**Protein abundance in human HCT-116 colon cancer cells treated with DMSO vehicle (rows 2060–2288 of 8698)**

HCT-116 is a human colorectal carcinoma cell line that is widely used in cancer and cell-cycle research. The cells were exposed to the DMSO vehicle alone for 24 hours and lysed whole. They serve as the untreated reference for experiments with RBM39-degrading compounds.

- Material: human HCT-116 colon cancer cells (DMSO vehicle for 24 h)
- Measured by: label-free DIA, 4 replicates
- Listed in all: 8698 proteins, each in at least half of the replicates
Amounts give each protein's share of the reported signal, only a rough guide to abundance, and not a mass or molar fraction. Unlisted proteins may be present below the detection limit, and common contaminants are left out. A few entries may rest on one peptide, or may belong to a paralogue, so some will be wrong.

2060. PPP2R5D (Serine/threonine-protein phosphatase 2A 56 kDa regulatory subunit delta isoform)  54 ppm
2061. GINS2 (DNA replication complex GINS protein PSF2)  54 ppm
2062. SENP3 (Sentrin-specific protease 3)  54 ppm
2063. CD151 (CD151 antigen)  54 ppm
2064. PDCL3 (Phosducin-like protein 3)  54 ppm
2065. PSME4 (Proteasome activator complex subunit 4)  54 ppm
2066. DSP (Desmoplakin)  54 ppm
2067. EML2 (Echinoderm microtubule-associated protein-like 2)  54 ppm
2068. YRDC (Threonylcarbamoyl-AMP synthase)  54 ppm
2069. MRPS15 (Small ribosomal subunit protein uS15m)  54 ppm
2070. ACOT13 (Acyl-coenzyme A thioesterase 13)  54 ppm
2071. MRPS31 (Small ribosomal subunit protein mS31)  54 ppm
2072. PRKAR2A/PRKAR2B (cAMP-dependent protein kinase type II-alpha regulatory subunit)  54 ppm
2073. AAR2 (Protein AAR2 homolog)  54 ppm
2074. CLYBL (Citramalyl-CoA lyase, mitochondrial)  54 ppm
2075. C1orf52 (UPF0690 protein C1orf52)  54 ppm
2076. NUP85 (Nuclear pore complex protein Nup85)  54 ppm
2077. PTBP3 (Polypyrimidine tract-binding protein 3)  54 ppm
2078. PPP1R14B (Protein phosphatase 1 regulatory subunit 14B)  54 ppm
2079. BCAP31 (B-cell receptor-associated protein 31)  54 ppm
2080. NCAPH (Condensin complex subunit 2)  54 ppm
2081. DR1 (Protein Dr1)  54 ppm
2082. RPIA (Ribose-5-phosphate isomerase)  54 ppm
2083. UCHL3 (Ubiquitin carboxyl-terminal hydrolase isozyme L3)  53 ppm
2084. UBA3 (NEDD8-activating enzyme E1 catalytic subunit)  53 ppm
2085. SLC25A22 (Mitochondrial glutamate carrier 1)  53 ppm
2086. GCLC (Glutamate--cysteine ligase catalytic subunit)  53 ppm
2087. PRPF38A (Pre-mRNA-splicing factor 38A)  53 ppm
2088. CTU2 (Cytoplasmic tRNA 2-thiolation protein 2)  53 ppm
2089. POLR2F (DNA-directed RNA polymerases I, II, and III subunit RPABC2)  53 ppm
2090. STAM (Signal transducing adapter molecule 1)  53 ppm
2091. KLC2 (Kinesin light chain 2)  53 ppm
2092. POLR1A (DNA-directed RNA polymerase I subunit RPA1)  53 ppm
2093. NDUFS4 (NADH dehydrogenase [ubiquinone] iron-sulfur protein 4, mitochondrial)  53 ppm
2094. RIN1 (Ras and Rab interactor 1)  53 ppm
2095. CDC42SE2 (CDC42 small effector protein 2)  53 ppm
2096. PIH1D1 (PIH1 domain-containing protein 1)  53 ppm
2097. HECTD1 (E3 ubiquitin-protein ligase HECTD1)  53 ppm
2098. IGF2R (Cation-independent mannose-6-phosphate receptor)  53 ppm
2099. BRD2 (Bromodomain-containing protein 2)  53 ppm
2100. TELO2 (Telomere length regulation protein TEL2 homolog)  53 ppm
2101. BPNT1 (3'(2'),5'-bisphosphate nucleotidase 1)  53 ppm
2102. ARHGAP18 (Rho GTPase-activating protein 18)  53 ppm
2103. ANKFY1 (Rabankyrin-5)  53 ppm
2104. TTC4 (Tetratricopeptide repeat protein 4)  53 ppm
2105. LRRFIP1 (Leucine-rich repeat flightless-interacting protein 1)  53 ppm
2106. PPIL3 (Peptidyl-prolyl cis-trans isomerase-like 3)  53 ppm
2107. PKN2 (Serine/threonine-protein kinase N2)  53 ppm
2108. SLC25A24 (Mitochondrial adenyl nucleotide antiporter SLC25A24)  53 ppm
2109. RUFY1 (RUN and FYVE domain-containing protein 1)  53 ppm
2110. PRIM1 (DNA primase small subunit)  53 ppm
2111. TM9SF4 (Transmembrane 9 superfamily member 4)  53 ppm
2112. STAT3 (Signal transducer and activator of transcription 3)  53 ppm
2113. ABHD11 (sn-1-specific diacylglycerol lipase ABHD11)  52 ppm
2114. SEH1L (Nucleoporin SEH1)  52 ppm
2115. FAM162A (Protein FAM162A)  52 ppm
2116. CZIB (CXXC motif containing zinc binding protein)  52 ppm
2117. MRPL53 (Large ribosomal subunit protein mL53)  52 ppm
2118. COASY (Bifunctional coenzyme A synthase)  52 ppm
2119. SEC11A (Signal peptidase complex catalytic subunit SEC11A)  52 ppm
2120. NDUFS5 (NADH dehydrogenase [ubiquinone] iron-sulfur protein 5)  52 ppm
2121. GEMIN4 (Gem-associated protein 4)  52 ppm
2122. HMGCL (Hydroxymethylglutaryl-CoA lyase, mitochondrial)  52 ppm
2123. GTF3C1 (General transcription factor 3C polypeptide 1)  52 ppm
2124. OXSM (3-oxoacyl-[acyl-carrier-protein] synthase, mitochondrial)  52 ppm
2125. NLN (Neurolysin, mitochondrial)  52 ppm
2126. CD2BP2 (CD2 antigen cytoplasmic tail-binding protein 2)  52 ppm
2127. NUP50 (Nuclear pore complex protein Nup50)  52 ppm
2128. JMJD6 (Bifunctional arginine demethylase and lysyl-hydroxylase JMJD6)  52 ppm
2129. SEC61A1/SEC61A2 (Protein transport protein Sec61 subunit alpha isoform 1)  52 ppm
2130. PLCG1 (1-phosphatidylinositol 4,5-bisphosphate phosphodiesterase gamma-1)  52 ppm
2131. LRPAP1 (Alpha-2-macroglobulin receptor-associated protein)  52 ppm
2132. ARHGEF7/ARHGEF6 (Rho guanine nucleotide exchange factor 7)  52 ppm
2133. CRIP1 (Cysteine-rich protein 1)  52 ppm
2134. TUBGCP2 (Gamma-tubulin complex component 2)  52 ppm
2135. RBM17 (Splicing factor 45)  52 ppm
2136. PELP1 (Proline-, glutamic acid- and leucine-rich protein 1)  52 ppm
2137. RPS6KB1 (Ribosomal protein S6 kinase beta-1)  52 ppm
2138. MYO18A (Unconventional myosin-XVIIIa)  51 ppm
2139. BROX (BRO1 domain-containing protein BROX)  51 ppm
2140. SAP30BP (SAP30-binding protein)  51 ppm
2141. DNAJC3 (DnaJ homolog subfamily C member 3)  51 ppm
2142. NDUFS7 (NADH dehydrogenase [ubiquinone] iron-sulfur protein 7, mitochondrial)  51 ppm
2143. FASTKD3 (FAST kinase domain-containing protein 3, mitochondrial)  51 ppm
2144. CXADR (Coxsackievirus and adenovirus receptor)  51 ppm
2145. TIMM8B (Mitochondrial import inner membrane translocase subunit Tim8 B)  51 ppm
2146. CD9 (CD9 antigen)  51 ppm
2147. YTHDF3 (YTH domain-containing family protein 3)  51 ppm
2148. PRKAA1 (5'-AMP-activated protein kinase catalytic subunit alpha-1)  51 ppm
2149. MYL1/MYL3 (Myosin light chain 1/3, skeletal muscle isoform)  51 ppm
2150. NRF1 (Nuclear respiratory factor 1)  51 ppm
2151. APOO (MICOS complex subunit MIC26)  51 ppm
2152. GABARAPL2 (Gamma-aminobutyric acid receptor-associated protein-like 2)  51 ppm
2153. MAP2K1 (Dual specificity mitogen-activated protein kinase kinase 1)  51 ppm
2154. PPP1R8 (Nuclear inhibitor of protein phosphatase 1)  51 ppm
2155. ALDH2 (Aldehyde dehydrogenase, mitochondrial)  51 ppm
2156. S100A16 (Protein S100-A16)  51 ppm
2157. RANBP9 (Ran-binding protein 9)  51 ppm
2158. MVB12A (Multivesicular body subunit 12A)  51 ppm
2159. SNX12 (Sorting nexin-12)  50 ppm
2160. HPCAL1 (Hippocalcin-like protein 1)  50 ppm
2161. MRM3 (rRNA methyltransferase 3, mitochondrial)  50 ppm
2162. SCFD1 (Sec1 family domain-containing protein 1)  50 ppm
2163. XPNPEP1 (Xaa-Pro aminopeptidase 1)  50 ppm
2164. RTN3 (Reticulon-3)  50 ppm
2165. ANXA4 (Annexin A4)  50 ppm
2166. AKR1E2 (1,5-anhydro-D-fructose reductase)  50 ppm
2167. QDPR (Dihydropteridine reductase)  50 ppm
2168. GALE (UDP-glucose 4-epimerase)  50 ppm
2169. GCA (Grancalcin)  50 ppm
2170. C8orf33 (UPF0488 protein C8orf33)  50 ppm
2171. RLIG1 (RNA ligase 1)  50 ppm
2172. ROCK2/ROCK1 (Rho-associated protein kinase 2)  50 ppm
2173. MYO1B (Unconventional myosin-Ib)  50 ppm
2174. BAIAP2L1 (BAR/IMD domain-containing adapter protein 2-like 1)  50 ppm
2175. UBE2R2 (Ubiquitin-conjugating enzyme E2 R2)  50 ppm
2176. RDH11 (Retinol dehydrogenase 11)  50 ppm
2177. IMUP (Immortalization up-regulated protein)  50 ppm
2178. OSBPL8/OSBPL5 (Oxysterol-binding protein-related protein 8)  50 ppm
2179. AASDHPPT (L-aminoadipate-semialdehyde dehydrogenase-phosphopantetheinyl transferase)  50 ppm
2180. TMX1 (Thioredoxin-related transmembrane protein 1)  50 ppm
2181. ALDH3B1/ALDH3A2 (Aldehyde dehydrogenase family 3 member B1)  50 ppm
2182. CAP2/CAP1 (Adenylyl cyclase-associated protein 2)  50 ppm
2183. SHPK (Sedoheptulokinase)  50 ppm
2184. CNP (2',3'-cyclic-nucleotide 3'-phosphodiesterase)  50 ppm
2185. DNAJB6 (DnaJ homolog subfamily B member 6)  50 ppm
2186. CTDP1 (RNA polymerase II subunit A C-terminal domain phosphatase)  50 ppm
2187. AP3M2/AP3M1 (AP-3 complex subunit mu-2)  50 ppm
2188. POLDIP3 (Polymerase delta-interacting protein 3)  50 ppm
2189. RPRD1A (Regulation of nuclear pre-mRNA domain-containing protein 1A)  50 ppm
2190. RANBP3 (Ran-binding protein 3)  50 ppm
2191. FKBP8 (Peptidyl-prolyl cis-trans isomerase FKBP8)  50 ppm
2192. TBCD (Tubulin-specific chaperone D)  50 ppm
2193. MRPL48 (Large ribosomal subunit protein mL48)  50 ppm
2194. ZNF593 (Zinc finger protein 593)  50 ppm
2195. IDH3G (Isocitrate dehydrogenase [NAD] subunit gamma, mitochondrial)  49 ppm
2196. SMC4 (Structural maintenance of chromosomes protein 4)  49 ppm
2197. TFB1M (Dimethyladenosine transferase 1, mitochondrial)  49 ppm
2198. BABAM1 (BRISC and BRCA1-A complex member 1)  49 ppm
2199. ATP6V1F (V-type proton ATPase subunit F)  49 ppm
2200. NUBP1 (Cytosolic Fe-S cluster assembly factor NUBP1)  49 ppm
2201. DDA1 (DET1- and DDB1-associated protein 1)  49 ppm
2202. VTA1 (Vacuolar protein sorting-associated protein VTA1 homolog)  49 ppm
2203. UFC1 (Ubiquitin-fold modifier-conjugating enzyme 1)  49 ppm
2204. PACSIN3 (Protein kinase C and casein kinase substrate in neurons protein 3)  49 ppm
2205. EMC2 (ER membrane protein complex subunit 2)  49 ppm
2206. TRMT1L (tRNA (guanine(27)-N(2))-dimethyltransferase)  49 ppm
2207. NSDHL (Sterol-4-alpha-carboxylate 3-dehydrogenase, decarboxylating)  49 ppm
2208. SNAPIN (SNARE-associated protein Snapin)  49 ppm
2209. GPAT3 (Glycerol-3-phosphate acyltransferase 3)  49 ppm
2210. GTF3C5 (General transcription factor 3C polypeptide 5)  49 ppm
2211. BCL7C (B-cell CLL/lymphoma 7 protein family member C)  49 ppm
2212. DUSP23 (Dual specificity protein phosphatase 23)  49 ppm
2213. TP53BP1 (TP53-binding protein 1)  49 ppm
2214. CHEK1 (Serine/threonine-protein kinase Chk1)  49 ppm
2215. NUP62 (Nuclear pore glycoprotein p62)  49 ppm
2216. GLRX5 (Glutaredoxin-related protein 5, mitochondrial)  49 ppm
2217. EXOSC1 (Exosome complex component CSL4)  49 ppm
2218. SSU72 (RNA polymerase II subunit A C-terminal domain phosphatase SSU72)  49 ppm
2219. S100A14 (Protein S100-A14)  49 ppm
2220. EIF2B2 (Translation initiation factor eIF2B subunit beta)  49 ppm
2221. TSNAX (Translin-associated protein X)  49 ppm
2222. ALG1 (Chitobiosyldiphosphodolichol beta-mannosyltransferase)  49 ppm
2223. CKS1B (Cyclin-dependent kinases regulatory subunit 1)  49 ppm
2224. MYLK3/MYLK4/MYLK2 (Myosin light chain kinase 3)  49 ppm
2225. MSI2 (RNA-binding protein Musashi homolog 2)  48 ppm
2226. ATG4B (Cysteine protease ATG4B)  48 ppm
2227. LYPLAL1 (Lysophospholipase-like protein 1)  48 ppm
2228. MGME1 (Mitochondrial genome maintenance exonuclease 1)  48 ppm
2229. NDUFA3 (NADH dehydrogenase [ubiquinone] 1 alpha subcomplex subunit 3)  48 ppm
2230. HK2 (Hexokinase-2)  48 ppm
2231. NGDN (Neuroguidin)  48 ppm
2232. YTHDC2 (3'-5' RNA helicase YTHDC2)  48 ppm
2233. YTHDC1 (YTH domain-containing protein 1)  48 ppm
2234. SEC13 (Protein SEC13 homolog)  48 ppm
2235. MRPL18 (Large ribosomal subunit protein uL18m)  48 ppm
2236. NUCB1 (Nucleobindin-1)  48 ppm
2237. SEC16A (Protein transport protein Sec16A)  48 ppm
2238. SH3PXD2B (SH3 and PX domain-containing protein 2B)  48 ppm
2239. MPST (3-mercaptopyruvate sulfurtransferase)  48 ppm
2240. RAD21 (Double-strand-break repair protein rad21 homolog)  48 ppm
2241. NCEH1 (Neutral cholesterol ester hydrolase 1)  48 ppm
2242. SPOUT1 (28S rRNA (uridine-N(3))-methyltransferase)  48 ppm
2243. PPP1R7 (Protein phosphatase 1 regulatory subunit 7)  48 ppm
2244. CNOT1 (CCR4-NOT transcription complex subunit 1)  48 ppm
2245. RPS6KA1 (Ribosomal protein S6 kinase alpha-1)  48 ppm
2246. HNRNPLL (Heterogeneous nuclear ribonucleoprotein L-like)  48 ppm
2247. ERCC6L (DNA excision repair protein ERCC-6-like)  48 ppm
2248. NSUN5 (28S rRNA (cytosine-C(5))-methyltransferase)  48 ppm
2249. SRP19 (Signal recognition particle 19 kDa protein)  48 ppm
2250. DOHH (Deoxyhypusine hydroxylase)  48 ppm
2251. CCNB1 (G2/mitotic-specific cyclin-B1)  48 ppm
2252. SPATS2L (SPATS2-like protein)  47 ppm
2253. ERP44 (Endoplasmic reticulum resident protein 44)  47 ppm
2254. TRUB1 (Pseudouridylate synthase TRUB1)  47 ppm
2255. BCL10 (B-cell lymphoma/leukemia 10)  47 ppm
2256. TRIM47 (E3 ubiquitin-protein ligase TRIM47)  47 ppm
2257. ARIH1 (E3 ubiquitin-protein ligase ARIH1)  47 ppm
2258. MTA1 (Metastasis-associated protein MTA1)  47 ppm
2259. CIAO2B (Cytosolic iron-sulfur assembly component 2B)  47 ppm
2260. SLC7A1 (High affinity cationic amino acid transporter 1)  47 ppm
2261. DYNLRB1 (Dynein light chain roadblock-type 1)  47 ppm
2262. KDM1A (Lysine-specific histone demethylase 1A)  47 ppm
2263. CD2AP (CD2-associated protein)  47 ppm
2264. RDH13 (Retinol dehydrogenase 13)  47 ppm
2265. MAP2K2/MAP2K1 (Dual specificity mitogen-activated protein kinase kinase 2)  47 ppm
2266. MAP2K3 (Dual specificity mitogen-activated protein kinase kinase 3)  47 ppm
2267. RAB4A (Ras-related protein Rab-4A)  47 ppm
2268. NOP53 (Ribosome biogenesis protein NOP53)  47 ppm
2269. PIN4 (Peptidyl-prolyl cis-trans isomerase NIMA-interacting 4)  47 ppm
2270. ASMTL (Probable bifunctional dTTP/UTP pyrophosphatase/methyltransferase protein)  47 ppm
2271. YKT6 (Synaptobrevin homolog YKT6)  47 ppm
2272. MRPL10 (Large ribosomal subunit protein uL10m)  47 ppm
2273. DHPS (Deoxyhypusine synthase)  47 ppm
2274. ALG5 (Dolichyl-phosphate beta-glucosyltransferase)  47 ppm
2275. TOX4 (TOX high mobility group box family member 4)  47 ppm
2276. GNL2 (Nucleolar GTP-binding protein 2)  47 ppm
2277. ZC3H14 (Zinc finger CCCH domain-containing protein 14)  47 ppm
2278. TAPT1 (Transmembrane anterior posterior transformation protein 1 homolog)  47 ppm
2279. NOL11 (Nucleolar protein 11)  47 ppm
2280. SQOR (Sulfide:quinone oxidoreductase, mitochondrial)  47 ppm
2281. CHRAC1 (Chromatin accessibility complex protein 1)  47 ppm
2282. ADPRS (ADP-ribosylhydrolase ARH3)  47 ppm
2283. SLC25A13 (Electrogenic aspartate/glutamate antiporter SLC25A13, mitochondrial)  47 ppm
2284. XRCC1 (DNA repair protein XRCC1)  47 ppm
2285. NCAPG (Condensin complex subunit 3)  47 ppm
2286. ACADSB (Short/branched chain specific acyl-CoA dehydrogenase, mitochondrial)  46 ppm
2287. TRIR (Telomerase RNA component interacting RNase)  46 ppm
2288. SKIC8 (Superkiller complex protein 8)  46 ppm